**Serum lipids in rainbow trout (Oncorhynchus mykiss) fed 5% yeast β-glucan versus a control diet for six weeks**

Rainbow trout received a commercial feed supplemented with 5% (w/w) yeast-derived β-1,3;1,6-glucan, a prebiotic thought to support fish health and growth, or the same feed without supplement. After six weeks, serum was collected and phosphatidylcholines, lysophosphatidylcholines, sphingomyelins and acylcarnitines were measured with a targeted kit.

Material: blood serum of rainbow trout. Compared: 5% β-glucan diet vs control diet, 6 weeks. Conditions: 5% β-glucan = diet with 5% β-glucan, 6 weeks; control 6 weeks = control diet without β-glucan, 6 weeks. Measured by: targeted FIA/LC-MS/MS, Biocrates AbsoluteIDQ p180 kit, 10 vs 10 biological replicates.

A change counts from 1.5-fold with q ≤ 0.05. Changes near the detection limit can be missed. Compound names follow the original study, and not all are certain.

Of 145 compounds compared, none was higher and 2 lower in “5% β-glucan” than in “control 6 weeks”.

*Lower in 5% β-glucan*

| metabolite | factor | replicates agreeing |
| --- | --- | --- |
| PC 42:0 | 2.1-fold | 10/10 |
| PC 42:1 | 1.6-fold | 9/10 |

Both lower species, PC 42:0 and PC 42:1, are very long-chain, largely saturated phosphatidylcholines of low abundance in trout serum.